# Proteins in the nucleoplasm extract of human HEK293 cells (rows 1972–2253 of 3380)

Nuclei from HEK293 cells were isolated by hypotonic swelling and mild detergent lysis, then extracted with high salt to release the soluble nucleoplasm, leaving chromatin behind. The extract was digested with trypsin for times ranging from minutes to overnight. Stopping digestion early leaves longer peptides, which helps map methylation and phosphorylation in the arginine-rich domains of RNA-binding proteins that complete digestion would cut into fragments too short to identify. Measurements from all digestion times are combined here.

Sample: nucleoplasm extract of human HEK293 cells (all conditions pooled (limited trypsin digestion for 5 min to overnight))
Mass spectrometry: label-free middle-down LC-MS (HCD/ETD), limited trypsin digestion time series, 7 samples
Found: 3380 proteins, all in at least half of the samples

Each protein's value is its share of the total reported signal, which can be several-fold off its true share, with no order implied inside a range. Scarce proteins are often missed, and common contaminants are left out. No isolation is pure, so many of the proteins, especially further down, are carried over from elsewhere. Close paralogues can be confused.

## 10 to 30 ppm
Gene	Protein	Usual location
AAAS	Aladin	nucleus and nuclear pore complex
ABCB7	Iron-sulfur clusters transporter ABCB7, mitochondrial	mitochondrion
ACOT7	Cytosolic acyl coenzyme A thioester hydrolase	cytoplasm and cytosol
ACTR6	Actin-related protein 6	cytoplasm and cytoskeleton
ADI1	Acireductone dioxygenase	cytoplasm and nucleus
ADSL	Adenylosuccinate lyase	
AIMP2	Aminoacyl tRNA synthase complex-interacting multifunctional protein 2	cytoplasm and cytosol
AKAP12	A-kinase anchor protein 12	cytoplasm and cell cortex
AKAP17A	A-kinase anchor protein 17A	nucleus
AKR1A1	Aldo-keto reductase family 1 member A1	cytoplasm and cytosol
ANAPC1	Anaphase-promoting complex subunit 1	
ANK2	Ankyrin-2	cytoplasm and cytoskeleton
ANKHD1	Ankyrin repeat and KH domain-containing protein 1	cytoplasm
APMAP	Adipocyte plasma membrane-associated protein	membrane
AQR	RNA helicase aquarius	nucleus and nucleoplasm
ARG2	Arginase-2, mitochondrial	mitochondrion
ARL3	ADP-ribosylation factor-like protein 3	Golgi and cytoplasm
ARPC1A	Actin-related protein 2/3 complex subunit 1A	cytoplasm and cytoskeleton
ARPC3	Actin-related protein 2/3 complex subunit 3	cytoplasm and cytoskeleton
ASCC3	Activating signal cointegrator 1 complex subunit 3	nucleus and cytoplasm
ATF1/CREM	Cyclic AMP-dependent transcription factor ATF-1	nucleus
ATP13A1	Endoplasmic reticulum transmembrane helix translocase	endoplasmic reticulum
ATP1B3	Sodium/potassium-transporting ATPase subunit beta-3	apical cell membrane and basolateral cell membrane
ATP2B4	Plasma membrane calcium-transporting ATPase 4	cell membrane and cell projection
ATXN2	Ataxin-2	cytoplasm
AURKA	Aurora kinase A	cytoplasm and cytoskeleton
AURKAIP1	Small ribosomal subunit protein mS38	mitochondrion and nucleus
BCL7A	B-cell CLL/lymphoma 7 protein family member A	
BNIP1	Vesicle transport protein SEC20	endoplasmic reticulum and mitochondrion
BZW1	eIF5-mimic protein 2	
C2orf49	Ashwin	nucleus
C9orf78	Splicing factor C9orf78	nucleus and chromosome
CAMK2G	Calcium/calmodulin-dependent protein kinase type II subunit gamma	sarcoplasmic reticulum membrane
CAP1	Adenylyl cyclase-associated protein 1	cell membrane
CAPZA2	F-actin-capping protein subunit alpha-2	
CASK	Peripheral plasma membrane protein CASK	nucleus and cytoplasm
CCNA2	Cyclin-A2	nucleus and cytoplasm
CEBPG	CCAAT/enhancer-binding protein gamma	nucleus
CENPC	Centromere protein C	nucleus and chromosome
CFAP298	Cilia- and flagella-associated protein 298	cytoplasm and cytoskeleton
CHCHD6	MICOS complex subunit MIC25	mitochondrion
CHD7	Chromodomain-helicase-DNA-binding protein 7	nucleus and nucleolus
CHD8	Chromodomain-helicase-DNA-binding protein 8	nucleus
CHMP1A	Charged multivesicular body protein 1a	cytoplasm and endosome membrane
CHMP5	Charged multivesicular body protein 5	cytoplasm and cytosol
CKS1B	Cyclin-dependent kinases regulatory subunit 1	
CLASP1	CLIP-associating protein 1	cytoplasm and cytoskeleton
CLNS1A	Methylosome subunit pICln	cytoplasm and cytosol
CMPK1	UMP-CMP kinase	nucleus and cytoplasm
CNN3	Calponin-3	
CNPY3	Protein canopy homolog 3	endoplasmic reticulum
COA6	Cytochrome c oxidase assembly factor 6 homolog	mitochondrion
COPG1	Coatomer subunit gamma-1	cytoplasm and Golgi
COPZ1	Coatomer subunit zeta-1	cytoplasm and Golgi
CORO7	Coronin-7	Golgi and cytoplasmic vesicle
CPT1A	Carnitine O-palmitoyltransferase 1, liver isoform	mitochondrion
CRNKL1	Crooked neck-like protein 1	nucleus
CSNK2A2	Casein kinase II subunit alpha'	nucleus and cytoplasm
CSTF2T	Cleavage stimulation factor subunit 2 tau variant	nucleus
DACH1	Dachshund homolog 1	nucleus
DERPC	Decreased expression in renal and prostate cancer protein	nucleus
DNAJA2	DnaJ homolog subfamily A member 2	membrane
DNPH1	5-hydroxymethyl-dUMP N-hydrolase	cytoplasm and nucleus
DPYSL5	Dihydropyrimidinase-related protein 5	cytoplasm
DUSP3	Dual specificity protein phosphatase 3	nucleus and cytoplasm
EDC3	Enhancer of mRNA-decapping protein 3	cytoplasm and p-body
EEA1	Early endosome antigen 1	cytoplasm and early endosome membrane
EEF1E1	Eukaryotic translation elongation factor 1 epsilon-1	cytoplasm and cytosol
EIF2A	Eukaryotic translation initiation factor 2A	
EIF3K	Eukaryotic translation initiation factor 3 subunit K	nucleus and cytoplasm
EIF4A2	Eukaryotic initiation factor 4A-II	
ELAC2	Zinc phosphodiesterase ELAC protein 2	mitochondrion and nucleus
EPB41L3	Band 4.1-like protein 3	cytoplasm and cytoskeleton
ERAL1	GTPase Era, mitochondrial	mitochondrion
FANCI	Fanconi anemia group I protein	nucleus and cytoplasm
FDX1	Adrenodoxin, mitochondrial	mitochondrion
FKBP10	Peptidyl-prolyl cis-trans isomerase FKBP10	endoplasmic reticulum
FKBP2	Peptidyl-prolyl cis-trans isomerase FKBP2	endoplasmic reticulum
FKBP5	Peptidyl-prolyl cis-trans isomerase FKBP5	cytoplasm and nucleus
FOXC1	Forkhead box protein C1	nucleus
FSAF1	40S small subunit processome assembly factor 1	chromosome and nucleus
GET3	ATPase GET3	cytoplasm and endoplasmic reticulum
GINS3	DNA replication complex GINS protein PSF3	nucleus and chromosome
GINS4	DNA replication complex GINS protein SLD5	nucleus and chromosome
GLA	Alpha-galactosidase A	lysosome
GNS	N-acetylglucosamine-6-sulfatase	lysosome
GOLGA2	Golgin subfamily A member 2	Golgi and endoplasmic reticulum
GOLIM4	Golgi integral membrane protein 4	Golgi and endosome membrane
GOSR1	Golgi SNAP receptor complex member 1	Golgi
GPT2	Alanine aminotransferase 2	
GTF3C3	General transcription factor 3C polypeptide 3	nucleus
GTPBP1	GTP-binding protein 1	cytoplasm
GTPBP10	GTP-binding protein 10	nucleus and nucleolus
HARS2	Histidine--tRNA ligase, mitochondrial	mitochondrion
HMG20A	High mobility group protein 20A	nucleus
HMGXB4	HMG domain-containing protein 4	nucleus
HMMR	Hyaluronan mediated motility receptor	cell surface and cytoplasm
HOXD13	Homeobox protein Hox-D13	nucleus
HTRA2	Serine protease HTRA2, mitochondrial	mitochondrion and endoplasmic reticulum
IKBIP	Inhibitor of nuclear factor kappa-B kinase-interacting protein	endoplasmic reticulum
ILVBL	2-hydroxyacyl-CoA lyase 2	endoplasmic reticulum
INTS13	Integrator complex subunit 13	nucleus and cytoplasm
INTS3	Integrator complex subunit 3	nucleus and cytoplasm
IRF2BP2	Interferon regulatory factor 2-binding protein 2	cytoplasm and nucleus
ITPA	Inosine triphosphate pyrophosphatase	cytoplasm
KDM2A	Lysine-specific demethylase 2A	nucleus and nucleoplasm
KDM3B	Lysine-specific demethylase 3B	nucleus
KIF20B	Kinesin-like protein KIF20B	nucleus and cytoplasm
KIF22	Kinesin-like protein KIF22	nucleus and cytoplasm
LIG1	DNA ligase 1	nucleus
LLGL1	Lethal(2) giant larvae protein homolog 1	early endosome membrane and Golgi
LNPK	Endoplasmic reticulum junction formation protein lunapark	endoplasmic reticulum
LRPAP1	Alpha-2-macroglobulin receptor-associated protein	rough endoplasmic reticulum lumen and endoplasmic reticulum
LSM14A	Protein LSM14 homolog A	cytoplasm and p-body
LSM14B	Protein LSM14 homolog B	cytoplasm and cytoplasmic ribonucleoprotein granule
LSM5	U6 snRNA-associated Sm-like protein LSm5	nucleus
MAD1L1	Mitotic spindle assembly checkpoint protein MAD1	nucleus and chromosome
MAIP1	m-AAA protease-interacting protein 1, mitochondrial	mitochondrion
MCTS1	Malignant T-cell-amplified sequence 1	cytoplasm
MED1	Mediator of RNA polymerase II transcription subunit 1	nucleus
MED12	Mediator of RNA polymerase II transcription subunit 12	nucleus
MEPCE	7SK snRNA methylphosphate capping enzyme	nucleus
MESD	LRP chaperone MESD	endoplasmic reticulum
MIA3	Transport and Golgi organization protein 1 homolog	endoplasmic reticulum
MIPEP	Mitochondrial intermediate peptidase	mitochondrion
MPI	Mannose-6-phosphate isomerase	cytoplasm
MPP1	55 kDa erythrocyte membrane protein	cell membrane and cell projection
MPRIP	Myosin phosphatase Rho-interacting protein	
MRPL16	Large ribosomal subunit protein uL16m	mitochondrion
MRPL34	Large ribosomal subunit protein bL34m	mitochondrion
MRPL41	Large ribosomal subunit protein mL41	mitochondrion
MRPL52	Large ribosomal subunit protein mL52	mitochondrion
MRPL57	Large ribosomal subunit protein mL63	mitochondrion
MRPS12	Small ribosomal subunit protein uS12m	mitochondrion
MRPS15	Small ribosomal subunit protein uS15m	mitochondrion
MRPS18C	Small ribosomal subunit protein bS18m	mitochondrion
MRPS21	Small ribosomal subunit protein bS21m	mitochondrion
MT-CO2	Cytochrome c oxidase subunit 2	mitochondrion
MTCH2	Mitochondrial carrier homolog 2	mitochondrion
MTERF3	Transcription termination factor 3, mitochondrial	mitochondrion
MTF2	Metal-response element-binding transcription factor 2	nucleus
MTIF3	Translation initiation factor IF-3, mitochondrial	mitochondrion
MYH14	Myosin-14	
NADK2	NAD kinase 2, mitochondrial	mitochondrion
NCAPD2	Condensin complex subunit 1	nucleus and cytoplasm
NDUFA1	NADH dehydrogenase [ubiquinone] 1 alpha subcomplex subunit 1	mitochondrion
NDUFB1	NADH dehydrogenase [ubiquinone] 1 beta subcomplex subunit 1	mitochondrion
NDUFB8	NADH dehydrogenase [ubiquinone] 1 beta subcomplex subunit 8, mitochondrial	mitochondrion
NDUFS3	NADH dehydrogenase [ubiquinone] iron-sulfur protein 3, mitochondrial	mitochondrion
NELFE	Negative elongation factor E	nucleus and chromosome
NES	Nestin	
NFU1	NFU1 iron-sulfur cluster scaffold homolog, mitochondrial	mitochondrion and cytoplasm
NHERF2	Na(+)/H(+) exchange regulatory cofactor NHE-RF2	endomembrane system and nucleus
NIT2	Omega-amidase NIT2	cytoplasm
NMT1	Glycylpeptide N-tetradecanoyltransferase 1	cytoplasm and cytosol
NOL8	Nucleolar protein 8	nucleus and nucleolus
NOP16	Nucleolar protein 16	nucleus and nucleolus
NOP9	Nucleolar protein 9	
NSD3	Histone-lysine N-methyltransferase NSD3	nucleus and chromosome
NSMCE3	Non-structural maintenance of chromosomes element 3 homolog	cytoplasm and nucleus
NUDCD1	NudC domain-containing protein 1	cytoplasm and nucleus
NUDT19	Acyl-coenzyme A diphosphatase NUDT19	peroxisome
NUF2	Kinetochore protein Nuf2	nucleus and chromosome
OGT	UDP-N-acetylglucosamine--peptide N-acetylglucosaminyltransferase 110 kDa subunit	nucleus and cytoplasm
ORC3	Origin recognition complex subunit 3	nucleus and chromosome
P4HA1	Prolyl 4-hydroxylase subunit alpha-1	endoplasmic reticulum
PAPSS1	Bifunctional 3'-phosphoadenosine 5'-phosphosulfate synthase 1	
PDCD6	Programmed cell death protein 6	endoplasmic reticulum and cytoplasmic vesicle
PFDN1	Prefoldin subunit 1	
PGP	Glycerol-3-phosphate phosphatase	
PGRMC2	Membrane-associated progesterone receptor component 2	membrane and nucleus
PHF10	PHD finger protein 10	nucleus
PHF2	Lysine-specific demethylase PHF2	nucleus and nucleolus
PHF3	PHD finger protein 3	
PINX1/SOX7	PIN2/TERF1-interacting telomerase inhibitor 1	nucleus and nucleolus
PIR	Pirin	nucleus and cytoplasm
PKP2	Plakophilin-2	nucleus and cell junction
PLIN3	Perilipin-3	lipid droplet and endosome membrane
PNO1	RNA-binding protein PNO1	nucleus and nucleolus
PNPO	Pyridoxine-5'-phosphate oxidase	
POLB	DNA polymerase beta	nucleus and cytoplasm
POLD2	DNA polymerase delta subunit 2	nucleus
POLR1B	DNA-directed RNA polymerase I subunit RPA2	nucleus and nucleolus
POLR2D	DNA-directed RNA polymerase II subunit RPB4	nucleus
POLR2F	DNA-directed RNA polymerases I, II, and III subunit RPABC2	nucleus and nucleolus
POLR2I	DNA-directed RNA polymerase II subunit RPB9	nucleus and nucleolus
POR	NADPH--cytochrome P450 reductase	endoplasmic reticulum
POU2F1/POU2F3	POU domain, class 2, transcription factor 1	nucleus
PPIL3	Peptidyl-prolyl cis-trans isomerase-like 3	
PPOX	Protoporphyrinogen oxidase	mitochondrion
PPT1	Palmitoyl-protein thioesterase 1	lysosome and secreted
PRKCA	Protein kinase C alpha type	cytoplasm and cell membrane
PRKRA	Interferon-inducible double-stranded RNA-dependent protein kinase activator A	cytoplasm and perinuclear region
PRMT1	Protein arginine N-methyltransferase 1	nucleus and nucleoplasm
PRMT5	Protein arginine N-methyltransferase 5	cytoplasm and nucleus
PSMA7/PSMA8	Proteasome subunit alpha type-7	cytoplasm and nucleus
PSMD10	26S proteasome non-ATPase regulatory subunit 10	cytoplasm and nucleus
PSMD13	26S proteasome non-ATPase regulatory subunit 13	
PSMD14	26S proteasome non-ATPase regulatory subunit 14	
PSMD8	26S proteasome non-ATPase regulatory subunit 8	
PSMD9	26S proteasome non-ATPase regulatory subunit 9	
PTGFRN	Prostaglandin F2 receptor negative regulator	endoplasmic reticulum and Golgi
PTRH2	Peptidyl-tRNA hydrolase 2, mitochondrial	mitochondrion
RAB11FIP1	Rab11 family-interacting protein 1	recycling endosome and cytoplasmic vesicle
RAB13	Ras-related protein Rab-13	cell membrane and cytoplasmic vesicle membrane
RAB35	Ras-related protein Rab-35	cell membrane and membrane
RAB5A	Ras-related protein Rab-5A	cell membrane and early endosome membrane
RAB8A	Ras-related protein Rab-8A	cell membrane and Golgi
RALB	Ras-related protein Ral-B	cell membrane and midbody
RBM12	RNA-binding protein 12	nucleus
RFX1	MHC class II regulatory factor RFX1	nucleus
RHOB	Rho-related GTP-binding protein RhoB	late endosome membrane and cell membrane
RHOT2	Mitochondrial Rho GTPase 2	mitochondrion
RNASEH2C	Ribonuclease H2 subunit C	nucleus
RNMT	mRNA cap guanine-N(7) methyltransferase	nucleus
RPL26L1	Ribosomal protein uL24-like	
RPUSD3	Mitochondrial mRNA pseudouridine synthase RPUSD3	mitochondrion
SACM1L	Phosphatidylinositol-3-phosphatase SAC1	endoplasmic reticulum and Golgi
SCCPDH	Saccharopine dehydrogenase-like oxidoreductase	
SEC23IP	SEC23-interacting protein	cytoplasmic vesicle and copii-coated vesicle membrane
SEC31A	Protein transport protein Sec31A	cytoplasm and cytoplasmic vesicle
SEPTIN6	Septin-6	cytoplasm and cytoskeleton
SETD1A	Histone-lysine N-methyltransferase SETD1A	nucleus and chromosome
SHOC2	Leucine-rich repeat protein SHOC-2	cytoplasm and nucleus
SKP1	S-phase kinase-associated protein 1	
SLC25A1	Tricarboxylate transport protein, mitochondrial	mitochondrion
SMARCD2	SWI/SNF-related matrix-associated actin-dependent regulator of chromatin subfamily D member 2	nucleus
SNRNP48	U11/U12 small nuclear ribonucleoprotein 48 kDa protein	nucleus
SNTB2	Beta-2-syntrophin	membrane and cytoplasmic vesicle
SNX6	Sorting nexin-6	early endosome and early endosome membrane
SORD	Sorbitol dehydrogenase	mitochondrion and cell projection
SPATS2L	SPATS2-like protein	cytoplasm and nucleus
SPTLC1	Serine palmitoyltransferase 1	endoplasmic reticulum
SPTLC2	Serine palmitoyltransferase 2	endoplasmic reticulum
SRC	Proto-oncogene tyrosine-protein kinase Src	cell membrane and mitochondrion
SRCAP	Helicase SRCAP	nucleus
SRPK1	SRSF protein kinase 1	cytoplasm and nucleus
STAG2	Cohesin subunit SA-2	nucleus and chromosome
STEEP1	STING ER exit protein	cytoplasm and endoplasmic reticulum
STK26	Serine/threonine-protein kinase 26	cytoplasm and Golgi
STXBP2	Syntaxin-binding protein 2	
SUDS3	Sin3 histone deacetylase corepressor complex component SDS3	nucleus
SUPV3L1	ATP-dependent RNA helicase SUPV3L1, mitochondrial	nucleus and mitochondrion
TBL1XR1	F-box-like/WD repeat-containing protein TBL1XR1	nucleus
TFIP11	Tuftelin-interacting protein 11	cytoplasm and nucleus
THYN1	Thymocyte nuclear protein 1	nucleus
TJP2	Tight junction protein 2	cell junction and adherens junction
TMED4	Transmembrane emp24 domain-containing protein 4	endoplasmic reticulum
TMED7/TICAM2	Transmembrane emp24 domain-containing protein 7	endoplasmic reticulum and Golgi
TMEM214	Transmembrane protein 214	endoplasmic reticulum
TMTC3	Protein O-mannosyl-transferase TMTC3	membrane and endoplasmic reticulum
TMUB1	Transmembrane and ubiquitin-like domain-containing protein 1	membrane and postsynaptic cell membrane
TRAM1	Translocating chain-associated membrane protein 1	endoplasmic reticulum
TRMT1L	tRNA (guanine(27)-N(2))-dimethyltransferase	nucleus and nucleolus
TRMT6	tRNA (adenine(58)-N(1))-methyltransferase non-catalytic subunit TRM6	nucleus
TUBA1A	Tubulin alpha-1A chain	cytoplasm and cytoskeleton
TUBB2A	Tubulin beta-2A chain	cytoplasm and cytoskeleton
TUBB4A	Tubulin beta-4A chain	cytoplasm and cytoskeleton
TUBG1/TUBG2	Tubulin gamma-1 chain	cytoplasm and cytoskeleton
TXNL1	Thioredoxin-like protein 1	cytoplasm and nucleus
UBA3	NEDD8-activating enzyme E1 catalytic subunit	
UBA5	Ubiquitin-like modifier-activating enzyme 5	cytoplasm and nucleus
UBE2G2	Ubiquitin-conjugating enzyme E2 G2	endoplasmic reticulum and lipid droplet
UBE2K	Ubiquitin-conjugating enzyme E2 K	cytoplasm
UFC1	Ubiquitin-fold modifier-conjugating enzyme 1	
UFM1	Ubiquitin-fold modifier 1	nucleus and cytoplasm
USP5	Ubiquitin carboxyl-terminal hydrolase 5	cytoplasm and stress granule
UTP23	rRNA-processing protein UTP23 homolog	nucleus and nucleolus
UTP25	U3 small nucleolar RNA-associated protein 25 homolog	nucleus and nucleolus
VPS29	Vacuolar protein sorting-associated protein 29	cytoplasm and membrane
VPS4A	Vacuolar protein sorting-associated protein 4A	late endosome membrane and midbody
VWA8	von Willebrand factor A domain-containing protein 8	mitochondrion and peroxisome
WDR6	tRNA (34-2'-O)-methyltransferase regulator WDR6	cytoplasm
WDR70	WD repeat-containing protein 70	
WFS1	Wolframin	endoplasmic reticulum and cytoplasmic vesicle
XPNPEP1	Xaa-Pro aminopeptidase 1	cytoplasm and cytosol
ZCCHC8	Zinc finger CCHC domain-containing protein 8	nucleus and nucleoplasm
ZEB1	Zinc finger E-box-binding homeobox 1	nucleus
ZNF644	Zinc finger protein 644	nucleus
ZNF768	Zinc finger protein 768	nucleus and chromosome
ZPR1	Zinc finger protein ZPR1	nucleus and nucleolus
ZW10	Centromere/kinetochore protein zw10 homolog	cytoplasm and endoplasmic reticulum